Zymomonas mobilis ZMO0636 (Flagellar assembly protein FliH)

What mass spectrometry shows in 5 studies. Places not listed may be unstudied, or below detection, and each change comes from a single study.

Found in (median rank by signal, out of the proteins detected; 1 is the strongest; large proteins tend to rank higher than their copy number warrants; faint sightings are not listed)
• cultured cells | no. 820 of 1500 (5 studies, 700 to 1100)

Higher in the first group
• minimal vs rich medium, anaerobic, stationary phase [Zymomonas mobilis ZM4 cells grown in minimal medium with glucose vs Zymomonas mobilis ZM4 cells grown in rich medium with glucose]: 1.8× (n=3)
• 0.6 M ethanol vs untreated minimal medium [Zymomonas mobilis ZM4 cultures grown anaerobically]: 1.5× (n=3)
• 0.8 M ethanol vs untreated minimal medium [Zymomonas mobilis ZM4 cultures grown anaerobically]: 1.7× (n=3)

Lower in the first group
• cellobiose-adapted growth vs glucose growth [cell pellets of Zymomonas mobilis ZM4 expressing Caulobacter crescentus glycosyl hydrolase GH3]: 3.1× (n=3)
• sucrose-adapted growth vs glucose growth [cell pellets of Zymomonas mobilis ZM4 expressing Caulobacter crescentus glycosyl hydrolase GH3]: 1.9× (n=3)
• cellobiose-adapted growth vs glucose growth [extracellular fraction (culture supernatant) of Zymomonas mobilis ZM4 expressing Caulobacter crescentus glycosyl hydrolase GH3]: 3.7× (n=3)
• sucrose-adapted growth vs glucose growth [extracellular fraction (culture supernatant) of Zymomonas mobilis ZM4 expressing Caulobacter crescentus glycosyl hydrolase GH3]: 3.1× (n=3)
• aerobic vs anaerobic growth, rich medium, growth phase [Zymomonas mobilis ZM4 cells grown in rich medium with glucose]: 1.6× (n=3)
• aerobic vs anaerobic growth, rich medium, stationary phase [Zymomonas mobilis ZM4 cells grown in rich medium with glucose]: 2× (n=3)
• 6 h vs first sample during ammonium-limited shift to N2 fixation [anaerobic minimal-medium cultures of Zymomonas mobilis ZM4 grown on glucose]: 2.4× (n=3)
• 25% hydrolysate vs minimal medium [Zymomonas mobilis ZM4 cultures grown anaerobically]: 1.5× (n=3)
• 100% hydrolysate vs minimal medium [Zymomonas mobilis ZM4 cultures grown anaerobically]: 1.6× (n=3)
• 0.15 M isobutanol vs untreated minimal medium [Zymomonas mobilis ZM4 cultures grown anaerobically]: 2.4× (n=4)